Whole-cell proteome of CHO-K1 bioreactor cultures: late death phase versus exponential growth

CHO-K1 Chinese hamster ovary cells were grown in suspension in serum-free medium in 2 L batch bioreactors until the culture declined. Cells were harvested during exponential growth and again in late death phase, when viability had fallen to about 60%, and lysed for whole-cell protein analysis.

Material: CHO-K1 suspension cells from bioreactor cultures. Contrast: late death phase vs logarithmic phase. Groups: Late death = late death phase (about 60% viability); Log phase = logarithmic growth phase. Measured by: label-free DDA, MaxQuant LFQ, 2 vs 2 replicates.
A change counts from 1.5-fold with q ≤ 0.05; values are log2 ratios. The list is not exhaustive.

Of 583 proteins compared, 33 were higher and 11 lower in “Late death” than in “Log phase”.

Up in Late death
Tinagl1 (Tubulointerstitial nephritis antigen-like) [G3H1W4]: +4.9, 2/2 agree; Uqcrh [G3GYN0]: +4.5, 2/2 agree; H671_3g9863 (Trans-2,3-enoyl-CoA reductase-like protein) [A0A061ICK4]: +4.5, 2/2 agree; H671_4g13390 (Translational activator GCN1-like protein) [A0A061I4X0]: +4.0, 2/2 agree; Dlat (Acetyltransferase component of pyruvate dehydrogenase complex) [G3H2H5]: +3.8, 2/2 agree; H671_4g12240 (Malate dehydrogenase) [A0A061I397]: +3.8, 2/2 agree; I79_002546 (Trifunctional enzyme subunit beta, mitochondrial) [G3GXQ4]: +3.8, 2/2 agree; I79_014791 (Large ribosomal subunit protein uL11) [G3HV18]: +3.7, 2/2 agree; Calm1 (Calmodulin 1) [A0A061HUH1]: +3.4, 2/2 agree.
I79_009597 (NAD(P)H-hydrate epimerase) [G3HG78]: +3.4, 2/2 agree; I79_015549 (60S ribosomal protein L7) [G3HX33]: +3.2, 2/2 agree; Ak3 (GTP:AMP phosphotransferase AK3, mitochondrial) [G3HS21]: +3.2, 2/2 agree; Ctsd (Cathepsin D) [G3I4W7]: +3.2, 2/2 agree; I79_017410 (Prosaposin) [G3I1Y9]: +3.1, 2/2 agree; I79_010495 (Basement membrane-specific heparan sulfate proteoglycan core protein) [G3HIM1]: +3.1, 2/2 agree; Metap2 (Methionine aminopeptidase 2) [G3HBJ9]: +3.0, 2/2 agree; Edc4 [G3HKX1]: +3.0, 2/2 agree; I79_001267 (Calcium-binding mitochondrial carrier protein Aralar1) [G3GUB3]: +3.0, 2/2 agree.
Gnl1 [A0A061II17]: +2.8, 2/2 agree; Nifk (MKI67 FHA domain-interacting nucleolar phosphoprotein) [G3H134]: +2.8, 2/2 agree; Ahsa1 (Activator of 90 kDa heat shock protein ATPase homolog 1) [G3H638]: +2.8, 2/2 agree; H671_5g13885 (Cytoplasmic dynein 1 heavy chain 1-like protein) [A0A061HZQ1]: +2.6, 2/2 agree; Gaa (Lysosomal alpha-glucosidase) [G3HTE5]: +2.6, 2/2 agree; Tgm2 (Protein-glutamine gamma-glutamyltransferase 2) [G3GXZ0]: +2.5, 2/2 agree; Wars1 (Tryptophan--tRNA ligase, cytoplasmic) [G3HIX6]: +2.5, 2/2 agree; Rpsa [G3HQX0]: +2.5, 2/2 agree; Fkbp11 (peptidylprolyl isomerase) [G3I6J6]: +2.3, 2/2 agree.
Dctn2 (Dynactin subunit 2) [G3HW48]: +2.3, 2/2 agree; Hp1bp3 (Heterochromatin protein 1-binding protein 3) [G3I486]: +2.2, 2/2 agree; I79_005133 (procollagen galactosyltransferase) [G3H4D2]: +2.2, 2/2 agree; I79_023340 (Amino acid transporter heavy chain SLC3A2) [G3IHN6]: +2.1, 2/2 agree; Cndp2 (Cytosolic non-specific dipeptidase) [G3I692]: +2.1, 2/2 agree; H671_1g3330 (Tubulin beta chain) [G3HQP8]: +2.0, 2/2 agree.

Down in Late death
I79_010126 (Histone H3.1t) [G3HHM2]: -4.1, 2/2 agree; I79_020971 (Nucleophosmin) [G3IBF1]: -3.1, 2/2 agree; I79_011363 (High mobility group protein B2) [G3HKY0]: -2.8, 2/2 agree; Idi1 (Isopentenyl-diphosphate Delta-isomerase 1) [G3GR90]: -2.7, 2/2 agree; Hspa8 [A0A061I5D1]: -2.5, 2/2 agree; I79_016187 (Nuclear migration protein nudC) [G3HYP6]: -2.5, 2/2 agree; H671_1g2886 (High mobility group protein B1) [G3IID6]: -2.3, 2/2 agree; Caprin1 [G3GYY2]: -2.3, 2/2 agree; Hnrnpab [G3H2E2]: -2.2, 2/2 agree; Aldoa (Fructose-bisphosphate aldolase) [G3I4H6]: -2.2, 2/2 agree; LOC100754041 (Coiled-coil-helix-coiled-coil-helix domain-containing protein 2) [G3I2L7]: -2.1, 2/2 agree.

Many of the proteins that rise are mitochondrial, such as a subunit of pyruvate dehydrogenase, the trifunctional enzyme and the aspartate-glutamate carrier Aralar1, together with lysosomal proteins like cathepsin D, prosaposin and acid alpha-glucosidase. Nuclear and chromatin proteins, including histone H3.1t, HMGB1, HMGB2 and nucleophosmin, are lower. The late sample contains many dying and dead cells, so part of the difference reflects cell death rather than changes within living cells.